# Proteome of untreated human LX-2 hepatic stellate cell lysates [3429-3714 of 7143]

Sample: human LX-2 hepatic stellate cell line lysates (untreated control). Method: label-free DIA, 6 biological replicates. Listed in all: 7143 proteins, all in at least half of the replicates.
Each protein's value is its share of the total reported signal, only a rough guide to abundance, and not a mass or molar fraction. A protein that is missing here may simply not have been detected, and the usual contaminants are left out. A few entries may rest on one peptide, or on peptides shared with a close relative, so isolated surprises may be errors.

| rank | gene | name | amount (ppm) | seen in |
| --- | --- | --- | --- | --- |
| 3429 | PTBP3 | Polypyrimidine tract-binding protein 3 | 35 | 6/6 |
| 3430 | LUC7L | Putative RNA-binding protein Luc7-like 1 | 35 | 6/6 |
| 3431 | PHLDB1 | Pleckstrin homology-like domain family B member 1 | 35 | 6/6 |
| 3432 | ANKRD28 | Serine/threonine-protein phosphatase 6 regulatory ankyrin repeat subunit A | 35 | 6/6 |
| 3433 | WDR36 | WD repeat-containing protein 36 | 35 | 6/6 |
| 3434 | PAAF1 | Proteasomal ATPase-associated factor 1 | 35 | 6/6 |
| 3435 | STAG2 | Cohesin subunit SA-2 | 35 | 6/6 |
| 3436 | MRPL11 | Large ribosomal subunit protein uL11m | 35 | 6/6 |
| 3437 | LRCH3 | DISP complex protein LRCH3 | 34 | 6/6 |
| 3438 | BDH2 | Dehydrogenase/reductase SDR family member 6 | 34 | 6/6 |
| 3439 | SRA1 | Steroid receptor RNA activator 1 | 34 | 6/6 |
| 3440 | HMGN1 | Non-histone chromosomal protein HMG-14 | 34 | 6/6 |
| 3441 | PTRH2 | Peptidyl-tRNA hydrolase 2, mitochondrial | 34 | 6/6 |
| 3442 | CCDC43 | Coiled-coil domain-containing protein 43 | 34 | 6/6 |
| 3443 | ABLIM1 | Actin-binding LIM protein 1 | 34 | 6/6 |
| 3444 | SMAP | Small acidic protein | 34 | 6/6 |
| 3445 | DVL2 | Segment polarity protein dishevelled homolog DVL-2 | 34 | 6/6 |
| 3446 | NOM1 | Nucleolar MIF4G domain-containing protein 1 | 34 | 6/6 |
| 3447 | NFKBIA | NF-kappa-B inhibitor alpha | 34 | 6/6 |
| 3448 | PRPF39 | Pre-mRNA-processing factor 39 | 34 | 6/6 |
| 3449 | MAN2B1 | Lysosomal alpha-mannosidase | 34 | 6/6 |
| 3450 | STAMBP | STAM-binding protein | 34 | 6/6 |
| 3451 | PEX3 | Peroxisomal biogenesis factor 3 | 34 | 6/6 |
| 3452 | SS18 | Protein SSXT | 34 | 6/6 |
| 3453 | PCID2 | PCI domain-containing protein 2 | 34 | 6/6 |
| 3454 | EDIL3 | EGF-like repeat and discoidin I-like domain-containing protein 3 | 34 | 6/6 |
| 3455 | MKKS | Alternative protein MKKS | 34 | 6/6 |
| 3456 | LZTS2 | Leucine zipper putative tumor suppressor 2 | 34 | 6/6 |
| 3457 | SYNRG | Synergin gamma | 34 | 6/6 |
| 3458 | CDC16 | Cell division cycle protein 16 homolog | 34 | 6/6 |
| 3459 | LSG1 | Large subunit GTPase 1 homolog | 34 | 6/6 |
| 3460 | GOLGA7 | Golgin subfamily A member 7 | 34 | 6/6 |
| 3461 | BABAM1 | BRISC and BRCA1-A complex member 1 | 34 | 6/6 |
| 3462 | TEX10 | Testis-expressed protein 10 | 34 | 6/6 |
| 3463 | ICMT | Protein-S-isoprenylcysteine O-methyltransferase | 34 | 6/6 |
| 3464 | KCTD10 | BTB/POZ domain-containing adapter for CUL3-mediated RhoA degradation protein 3 | 34 | 6/6 |
| 3465 | SCCPDH | Saccharopine dehydrogenase-like oxidoreductase | 34 | 6/6 |
| 3466 | TRAF2 | TNF receptor-associated factor 2 | 34 | 6/6 |
| 3467 | STAM | Signal transducing adapter molecule 1 | 34 | 6/6 |
| 3468 | CNOT10 | CCR4-NOT transcription complex subunit 10 | 34 | 6/6 |
| 3469 | TRUB1 | Pseudouridylate synthase TRUB1 | 34 | 6/6 |
| 3470 | UBE3A | Ubiquitin-protein ligase E3A | 34 | 6/6 |
| 3471 | HDAC7 | Histone deacetylase 7 | 34 | 6/6 |
| 3472 | COG8 | Conserved oligomeric Golgi complex subunit 8 | 34 | 6/6 |
| 3473 | ZNF598 | E3 ubiquitin-protein ligase ZNF598 | 34 | 6/6 |
| 3474 | MRPS16 | Small ribosomal subunit protein bS16m | 34 | 6/6 |
| 3475 | TRMT6 | tRNA (adenine(58)-N(1))-methyltransferase non-catalytic subunit TRM6 | 34 | 6/6 |
| 3476 | GCDH | Glutaryl-CoA dehydrogenase, mitochondrial | 34 | 6/6 |
| 3477 | PPP1R2 | Protein phosphatase inhibitor 2 | 34 | 6/6 |
| 3478 | SPDL1 | Protein Spindly | 34 | 6/6 |
| 3479 | RING1 | E3 ubiquitin-protein ligase RING1 | 34 | 6/6 |
| 3480 | RELL1 | RELT-like protein 1 | 34 | 6/6 |
| 3481 | TRPV2 | Transient receptor potential cation channel subfamily V member 2 | 34 | 6/6 |
| 3482 | TRMT5 | tRNA (guanine(37)-N(1))-methyltransferase | 34 | 6/6 |
| 3483 | C17orf75 | Protein Njmu-R1 | 34 | 6/6 |
| 3484 | SAP130 | Histone deacetylase complex subunit SAP130 | 34 | 6/6 |
| 3485 | GNB4 | Guanine nucleotide-binding protein subunit beta-4 | 34 | 6/6 |
| 3486 | RBM42 | RNA-binding protein 42 | 34 | 6/6 |
| 3487 | DDX50 | ATP-dependent RNA helicase DDX50 | 33 | 6/6 |
| 3488 | TBCE | Tubulin-specific chaperone E | 33 | 6/6 |
| 3489 | C1orf122 | Uncharacterized protein C1orf122 | 33 | 6/6 |
| 3490 | RAB31 | Ras-related protein Rab-31 | 33 | 6/6 |
| 3491 | TMEM115 | Transmembrane protein 115 | 33 | 6/6 |
| 3492 | MON2 | Protein MON2 homolog | 33 | 6/6 |
| 3493 | SARS2 | Serine--tRNA ligase, mitochondrial | 33 | 6/6 |
| 3494 | ABRAXAS2 | BRISC complex subunit Abraxas 2 | 33 | 6/6 |
| 3495 | MVB12A | Multivesicular body subunit 12A | 33 | 6/6 |
| 3496 | PSMG1 | Proteasome assembly chaperone 1 | 33 | 6/6 |
| 3497 | MTMR1 | Phosphatidylinositol-3-phosphate phosphatase MTMR1 | 33 | 6/6 |
| 3498 | NCAPD3 | Condensin-2 complex subunit D3 | 33 | 6/6 |
| 3499 | ASH2L | Set1/Ash2 histone methyltransferase complex subunit ASH2 | 33 | 6/6 |
| 3500 | UBXN6 | UBX domain-containing protein 6 | 33 | 6/6 |
| 3501 | PPP2R3A | Serine/threonine-protein phosphatase 2A regulatory subunit B'' subunit alpha | 33 | 6/6 |
| 3502 | EXOSC1 | Exosome complex component CSL4 | 33 | 6/6 |
| 3503 | MT-ND3 | NADH-ubiquinone oxidoreductase chain 3 | 33 | 6/6 |
| 3504 | UBE2J1 | Ubiquitin-conjugating enzyme E2 J1 | 33 | 6/6 |
| 3505 | RNF20 | E3 ubiquitin-protein ligase BRE1A | 33 | 6/6 |
| 3506 | CHCHD6 | MICOS complex subunit MIC25 | 33 | 6/6 |
| 3507 | AFF4 | AF4/FMR2 family member 4 | 33 | 6/6 |
| 3508 | VPS35L | VPS35 endosomal protein-sorting factor-like | 33 | 6/6 |
| 3509 | CCDC134 | Coiled-coil domain-containing protein 134 | 33 | 6/6 |
| 3510 | SMARCC1 | SWI/SNF complex subunit SMARCC1 | 33 | 6/6 |
| 3511 | MPZL1 | Myelin protein zero-like protein 1 | 33 | 6/6 |
| 3512 | AJUBA | LIM domain-containing protein ajuba | 33 | 6/6 |
| 3513 | CDC23 | Cell division cycle protein 23 homolog | 33 | 6/6 |
| 3514 | MDP1 | Magnesium-dependent phosphatase 1 | 33 | 6/6 |
| 3515 | TNPO2 | Transportin-2 | 33 | 6/6 |
| 3516 | PSME3IP1 | PSME3-interacting protein | 33 | 6/6 |
| 3517 | SH3KBP1 | SH3 domain-containing kinase-binding protein 1 | 33 | 6/6 |
| 3518 | RAD1 | Cell cycle checkpoint protein RAD1 | 33 | 6/6 |
| 3519 | NFIC | Nuclear factor 1 C-type | 33 | 6/6 |
| 3520 | CD40 | Tumor necrosis factor receptor superfamily member 5 | 33 | 6/6 |
| 3521 | COA7 | Cytochrome c oxidase assembly factor 7 | 33 | 6/6 |
| 3522 | RAB33B | Ras-related protein Rab-33B | 33 | 6/6 |
| 3523 | GTF3C4 | General transcription factor 3C polypeptide 4 | 33 | 6/6 |
| 3524 | INTS11 | Integrator complex subunit 11 | 33 | 6/6 |
| 3525 | TCAF1 | TRPM8 channel-associated factor 1 | 33 | 6/6 |
| 3526 | KIF13A | Kinesin-like protein KIF13A | 33 | 6/6 |
| 3527 | PPWD1 | Peptidylprolyl isomerase domain and WD repeat-containing protein 1 | 33 | 6/6 |
| 3528 | RTF2 | Replication termination factor 2 | 33 | 6/6 |
| 3529 | MAIP1 | m-AAA protease-interacting protein 1, mitochondrial | 33 | 6/6 |
| 3530 | MFN2 | Mitofusin-2 | 33 | 6/6 |
| 3531 | MRPL1 | Large ribosomal subunit protein uL1m | 33 | 6/6 |
| 3532 | AHCYL2 | Adenosylhomocysteinase 3 | 33 | 6/6 |
| 3533 | MIER1 | Mesoderm induction early response protein 1 | 33 | 6/6 |
| 3534 | EHBP1 | EH domain-binding protein 1 | 33 | 6/6 |
| 3535 | MRPL47 | Large ribosomal subunit protein uL29m | 33 | 6/6 |
| 3536 | SETD7 | Histone-lysine N-methyltransferase SETD7 | 33 | 6/6 |
| 3537 | LAGE3 | EKC/KEOPS complex subunit LAGE3 | 33 | 6/6 |
| 3538 | DCAF16 | DDB1- and CUL4-associated factor 16 | 33 | 6/6 |
| 3539 | EDC3 | Enhancer of mRNA-decapping protein 3 | 33 | 6/6 |
| 3540 | GTSE1 | G2 and S phase-expressed protein 1 | 33 | 6/6 |
| 3541 | LAMTOR5 | Ragulator complex protein LAMTOR5 | 33 | 6/6 |
| 3542 | PDP1 | [Pyruvate dehydrogenase [acetyl-transferring]]-phosphatase 1, mitochondrial | 33 | 6/6 |
| 3543 | TBC1D23 | TBC1 domain family member 23 | 33 | 6/6 |
| 3544 | NT5DC3 | 5'-nucleotidase domain-containing protein 3 | 33 | 6/6 |
| 3545 | POLR2G | DNA-directed RNA polymerase II subunit RPB7 | 32 | 6/6 |
| 3546 | PRTFDC1 | Phosphoribosyltransferase domain-containing protein 1 | 32 | 6/6 |
| 3547 | SLC29A1 | Equilibrative nucleoside transporter 1 | 32 | 6/6 |
| 3548 | HPF1 | Histone PARylation factor 1 | 32 | 6/6 |
| 3549 | ERCC2 | General transcription and DNA repair factor IIH helicase subunit XPD | 32 | 6/6 |
| 3550 | VPS52 | Vacuolar protein sorting-associated protein 52 homolog | 32 | 6/6 |
| 3551 | CBX5 | Chromobox protein homolog 5 | 32 | 6/6 |
| 3552 | ZC3H7B | Zinc finger CCCH domain-containing protein 7B | 32 | 6/6 |
| 3553 | ARID1A | AT-rich interactive domain-containing protein 1A | 32 | 6/6 |
| 3554 | GABPA | GA-binding protein alpha chain | 32 | 6/6 |
| 3555 | NOP2 | 28S rRNA (cytosine(4447)-C(5))-methyltransferase | 32 | 6/6 |
| 3556 | CHCHD5 | Coiled-coil-helix-coiled-coil-helix domain-containing protein 5 | 32 | 6/6 |
| 3557 | PEX19 | Peroxisomal biogenesis factor 19 | 32 | 6/6 |
| 3558 | MREG | Melanoregulin | 32 | 4/6 |
| 3559 | LDB2 | LIM domain-binding protein 2 | 32 | 6/6 |
| 3560 | AUP1 | Lipid droplet-regulating VLDL assembly factor AUP1 | 32 | 6/6 |
| 3561 | EPM2AIP1 | EPM2A-interacting protein 1 | 32 | 6/6 |
| 3562 | ARSA | Arylsulfatase A | 32 | 6/6 |
| 3563 | PARD3B | Partitioning defective 3 homolog B | 32 | 6/6 |
| 3564 | TRAPPC5 | Trafficking protein particle complex subunit 5 | 32 | 6/6 |
| 3565 | SRPK2 | SRSF protein kinase 2 | 32 | 6/6 |
| 3566 | HS2ST1 | Heparan sulfate 2-O-sulfotransferase 1 | 32 | 6/6 |
| 3567 | RSRC1 | Serine/Arginine-related protein 53 | 32 | 6/6 |
| 3568 | CAPN5 | Calpain-5 | 32 | 6/6 |
| 3569 | PEX14 | Peroxisomal membrane protein PEX14 | 32 | 6/6 |
| 3570 | PCYOX1L | Prenylcysteine oxidase 1-like | 32 | 6/6 |
| 3571 | STBD1 | Starch-binding domain-containing protein 1 | 32 | 6/6 |
| 3572 | MRPL40 | Large ribosomal subunit protein mL40 | 32 | 6/6 |
| 3573 | VAV2 | Guanine nucleotide exchange factor VAV2 | 32 | 6/6 |
| 3574 | RAC3 | Ras-related C3 botulinum toxin substrate 3 | 32 | 6/6 |
| 3575 | CAMK4 | Calcium/calmodulin-dependent protein kinase type IV | 32 | 6/6 |
| 3576 | USP8 | Ubiquitin carboxyl-terminal hydrolase 8 | 32 | 6/6 |
| 3577 | NUP35 | Nucleoporin NUP35 | 32 | 6/6 |
| 3578 | FRYL | Protein furry homolog-like | 32 | 6/6 |
| 3579 | SMARCE1 | SWI/SNF-related matrix-associated actin-dependent regulator of chromatin subfamily E member 1 | 32 | 6/6 |
| 3580 | EMC4 | ER membrane protein complex subunit 4 | 32 | 6/6 |
| 3581 | BOLA1 | BolA-like protein 1 | 32 | 5/6 |
| 3582 | IMPA1 | Inositol monophosphatase 1 | 32 | 6/6 |
| 3583 | CAVIN2 | Caveolae-associated protein 2 | 32 | 6/6 |
| 3584 | LYSMD2 | LysM and putative peptidoglycan-binding domain-containing protein 2 | 32 | 6/6 |
| 3585 | NUCKS1 | Nuclear ubiquitous casein and cyclin-dependent kinase substrate 1 | 32 | 6/6 |
| 3586 | TIA1 | Cytotoxic granule associated RNA binding protein TIA1 | 32 | 6/6 |
| 3587 | ARGLU1 | Arginine and glutamate-rich protein 1 | 32 | 6/6 |
| 3588 | MATN2 | Matrilin-2 | 32 | 6/6 |
| 3589 | ATP11C | Phospholipid-transporting ATPase IG | 32 | 6/6 |
| 3590 | CDCA3 | Cell division cycle-associated protein 3 | 32 | 6/6 |
| 3591 | EMC9 | ER membrane protein complex subunit 9 | 32 | 6/6 |
| 3592 | ITGB4 | Integrin beta-4 | 32 | 6/6 |
| 3593 | ATP6V1D | V-type proton ATPase subunit D | 32 | 6/6 |
| 3594 | QSOX2 | Sulfhydryl oxidase 2 | 32 | 6/6 |
| 3595 | TANC2 | Protein TANC2 | 32 | 6/6 |
| 3596 | MED4 | Mediator of RNA polymerase II transcription subunit 4 | 32 | 6/6 |
| 3597 | NDUFB8 | NADH dehydrogenase [ubiquinone] 1 beta subcomplex subunit 8, mitochondrial | 32 | 6/6 |
| 3598 | SMG8 | Nonsense-mediated mRNA decay factor SMG8 | 32 | 6/6 |
| 3599 | KIF16B | Kinesin-like protein KIF16B | 32 | 6/6 |
| 3600 | POLR2L | DNA-directed RNA polymerases I, II, and III subunit RPABC5 | 32 | 6/6 |
| 3601 | MLLT1 | Protein ENL | 32 | 6/6 |
| 3602 | SFSWAP | Splicing factor, suppressor of white-apricot homolog | 32 | 6/6 |
| 3603 | NHERF2 | Na(+)/H(+) exchange regulatory cofactor NHE-RF2 | 32 | 6/6 |
| 3604 | ZFR | Zinc finger RNA-binding protein | 32 | 6/6 |
| 3605 | NRM | Nurim | 32 | 6/6 |
| 3606 | NDUFAF2 | NADH dehydrogenase [ubiquinone] 1 alpha subcomplex assembly factor 2 | 32 | 6/6 |
| 3607 | EPHX1 | Epoxide hydrolase 1 | 32 | 6/6 |
| 3608 | SPATA20 | Spermatogenesis-associated protein 20 | 32 | 6/6 |
| 3609 | DNAJB2 | DnaJ homolog subfamily B member 2 | 32 | 6/6 |
| 3610 | MPDZ | Multiple PDZ domain protein | 32 | 6/6 |
| 3611 | CPZ | Carboxypeptidase Z | 32 | 6/6 |
| 3612 | STRBP | Spermatid perinuclear RNA-binding protein | 32 | 6/6 |
| 3613 | BORCS7 | BLOC-1-related complex subunit 7 | 32 | 6/6 |
| 3614 | SLIT2 | Slit homolog 2 protein | 32 | 6/6 |
| 3615 | MBNL2 | Muscleblind-like protein 2 | 31 | 6/6 |
| 3616 | NCAM1 | Neural cell adhesion molecule 1 | 31 | 6/6 |
| 3617 | PSEN1 | Presenilin-1 | 31 | 6/6 |
| 3618 | YIF1A | Protein YIF1A | 31 | 6/6 |
| 3619 | GAMT | Guanidinoacetate N-methyltransferase | 31 | 6/6 |
| 3620 | RNF114 | E3 ubiquitin-protein ligase RNF114 | 31 | 6/6 |
| 3621 | EXOSC8 | Exosome complex component RRP43 | 31 | 6/6 |
| 3622 | TUT7 | Terminal uridylyltransferase 7 | 31 | 6/6 |
| 3623 | MRPL15 | Large ribosomal subunit protein uL15m | 31 | 6/6 |
| 3624 | LSM14A | Protein LSM14 homolog A | 31 | 6/6 |
| 3625 | RAB9A | Ras-related protein Rab-9A | 31 | 6/6 |
| 3626 | TRIM26 | Tripartite motif-containing protein 26 | 31 | 6/6 |
| 3627 | CHID1 | Chitinase domain-containing protein 1 | 31 | 6/6 |
| 3628 | STAM2 | Signal transducing adapter molecule 2 | 31 | 6/6 |
| 3629 | PDLIM2 | PDZ and LIM domain protein 2 | 31 | 6/6 |
| 3630 | PPP6R1 | Serine/threonine-protein phosphatase 6 regulatory subunit 1 | 31 | 6/6 |
| 3631 | UQCC2 | Ubiquinol-cytochrome c reductase complex assembly factor 2 | 31 | 6/6 |
| 3632 | XRN1 | 5'-3' exoribonuclease 1 | 31 | 6/6 |
| 3633 | GPR107 | Protein GPR107 | 31 | 6/6 |
| 3634 | RAD51AP1 | RAD51-associated protein 1 | 31 | 6/6 |
| 3635 | PRC1 | Protein regulator of cytokinesis 1 | 31 | 6/6 |
| 3636 | PRKCD | Protein kinase C delta type | 31 | 6/6 |
| 3637 | CD58 | Lymphocyte function-associated antigen 3 | 31 | 6/6 |
| 3638 | IFIT1 | Antiviral innate immune response effector IFIT1 | 31 | 6/6 |
| 3639 | ANKRD30A | Ankyrin repeat domain-containing protein 30A | 31 | 5/6 |
| 3640 | HIF1AN | Hypoxia-inducible factor 1-alpha inhibitor | 31 | 6/6 |
| 3641 | SERPINB9 | Serpin B9 | 31 | 6/6 |
| 3642 | CBS | Cystathionine beta-synthase | 31 | 6/6 |
| 3643 | LHFPL2 | LHFPL tetraspan subfamily member 2 protein | 31 | 6/6 |
| 3644 | PTX3 | Pentraxin-related protein PTX3 | 31 | 6/6 |
| 3645 | THBS2 | Thrombospondin-2 | 31 | 6/6 |
| 3646 | PDCL | Phosducin-like protein | 31 | 6/6 |
| 3647 | WDR13 | WD repeat-containing protein 13 | 31 | 6/6 |
| 3648 | OCLN | Occludin | 31 | 6/6 |
| 3649 | GOLM1 | Golgi membrane protein 1 | 31 | 6/6 |
| 3650 | REEP4 | Receptor expression-enhancing protein 4 | 31 | 6/6 |
| 3651 | GGA2 | ADP-ribosylation factor-binding protein GGA2 | 31 | 6/6 |
| 3652 | IGFBP7 | Insulin-like growth factor-binding protein 7 | 31 | 6/6 |
| 3653 | EPHB4 | Ephrin type-B receptor 4 | 31 | 6/6 |
| 3654 | NUDT4 | Diphosphoinositol polyphosphate phosphohydrolase 2 | 31 | 6/6 |
| 3655 | SLBP | Histone RNA hairpin-binding protein | 31 | 6/6 |
| 3656 | NECAP1 | Adaptin ear-binding coat-associated protein 1 | 31 | 6/6 |
| 3657 | SLC33A1 | Acetyl-coenzyme A transporter 1 | 31 | 6/6 |
| 3658 | CUSTOS | Protein CUSTOS | 31 | 6/6 |
| 3659 | SLC5A3 | Sodium/myo-inositol cotransporter | 31 | 6/6 |
| 3660 | MMP24OS | Protein MMP24OS | 31 | 6/6 |
| 3661 | BORCS6 | BLOC-1-related complex subunit 6 | 31 | 6/6 |
| 3662 | ZC3H14 | Zinc finger CCCH domain-containing protein 14 | 31 | 6/6 |
| 3663 | MED30 | Mediator of RNA polymerase II transcription subunit 30 | 31 | 6/6 |
| 3664 | GTF2H4 | General transcription factor IIH subunit 4 | 31 | 6/6 |
| 3665 | LANCL2 | LanC-like protein 2 | 31 | 6/6 |
| 3666 | FOSL1 | Fos-related antigen 1 | 31 | 6/6 |
| 3667 | UEVLD | Ubiquitin-conjugating enzyme E2 variant 3 | 31 | 6/6 |
| 3668 | LEMD2 | LEM domain-containing protein 2 | 31 | 6/6 |
| 3669 | MSI2 | RNA-binding protein Musashi homolog 2 | 31 | 6/6 |
| 3670 | GINS1 | DNA replication complex GINS protein PSF1 | 31 | 6/6 |
| 3671 | ARMC10 | Armadillo repeat-containing protein 10 | 31 | 6/6 |
| 3672 | RICTOR | Rapamycin-insensitive companion of mTOR | 31 | 6/6 |
| 3673 | NEDD1 | Protein NEDD1 | 31 | 6/6 |
| 3674 | RPP40 | Ribonuclease P protein subunit p40 | 31 | 6/6 |
| 3675 | BUB1B | Mitotic checkpoint serine/threonine-protein kinase BUB1 beta | 31 | 6/6 |
| 3676 | SCAF8 | SR-related and CTD-associated factor 8 | 31 | 6/6 |
| 3677 | SUPV3L1 | ATP-dependent RNA helicase SUPV3L1, mitochondrial | 31 | 6/6 |
| 3678 | HEATR3 | HEAT repeat-containing protein 3 | 30 | 6/6 |
| 3679 | CSNK1D | Casein kinase I isoform delta | 30 | 6/6 |
| 3680 | CCDC127 | Coiled-coil domain-containing protein 127 | 30 | 6/6 |
| 3681 | TBRG4 | FAST kinase domain-containing protein 4 | 30 | 6/6 |
| 3682 | PALS2 | Protein PALS2 | 30 | 6/6 |
| 3683 | FAHD2A | Oxaloacetate tautomerase FAHD2A, mitochondrial | 30 | 6/6 |
| 3684 | TMEM154 | Transmembrane protein 154 | 30 | 6/6 |
| 3685 | PNN | Pinin | 30 | 6/6 |
| 3686 | ASAH1 | Acid ceramidase | 30 | 6/6 |
| 3687 | DBR1 | Lariat debranching enzyme | 30 | 6/6 |
| 3688 | SLC39A7 | Zinc transporter SLC39A7 | 30 | 6/6 |
| 3689 | WDR74 | WD repeat-containing protein 74 | 30 | 6/6 |
| 3690 | STX18 | Syntaxin-18 | 30 | 6/6 |
| 3691 | PHF8 | Histone lysine demethylase PHF8 | 30 | 6/6 |
| 3692 | TRRAP | Transformation/transcription domain-associated protein | 30 | 6/6 |
| 3693 | H2AC21 | Histone H2A type 2-B | 30 | 6/6 |
| 3694 | SSU72 | RNA polymerase II subunit A C-terminal domain phosphatase SSU72 | 30 | 6/6 |
| 3695 | BCAR1 | Breast cancer anti-estrogen resistance protein 1 | 30 | 6/6 |
| 3696 | ARIH1 | E3 ubiquitin-protein ligase ARIH1 | 30 | 6/6 |
| 3697 | IMPA2 | Inositol monophosphatase 2 | 30 | 6/6 |
| 3698 | ABHD17B | Alpha/beta hydrolase domain-containing protein 17B | 30 | 6/6 |
| 3699 | GPRIN1 | G protein-regulated inducer of neurite outgrowth 1 | 30 | 6/6 |
| 3700 | H6PD | GDH/6PGL endoplasmic bifunctional protein | 30 | 6/6 |
| 3701 | MED24 | Mediator of RNA polymerase II transcription subunit 24 | 30 | 6/6 |
| 3702 | AK5 | Adenylate kinase isoenzyme 5 | 30 | 6/6 |
| 3703 | ACTL6A | Actin-like protein 6A | 30 | 6/6 |
| 3704 | SPPL2A | Signal peptide peptidase-like 2A | 30 | 6/6 |
| 3705 | JUN | Transcription factor Jun | 30 | 6/6 |
| 3706 | TCF25 | Ribosome quality control complex subunit TCF25 | 30 | 6/6 |
| 3707 | RNF220 | E3 ubiquitin-protein ligase RNF220 | 30 | 6/6 |
| 3708 | STX6 | Syntaxin-6 | 30 | 6/6 |
| 3709 | SIRPA | Tyrosine-protein phosphatase non-receptor type substrate 1 | 30 | 6/6 |
| 3710 | ZNF512B | Zinc finger protein 512B | 30 | 6/6 |
| 3711 | TIMP2 | Metalloproteinase inhibitor 2 | 30 | 6/6 |
| 3712 | MKRN1 | E3 ubiquitin-protein ligase makorin-1 | 30 | 6/6 |
| 3713 | WDR55 | WD repeat-containing protein 55 | 30 | 6/6 |
| 3714 | WIZ | Protein Wiz | 30 | 6/6 |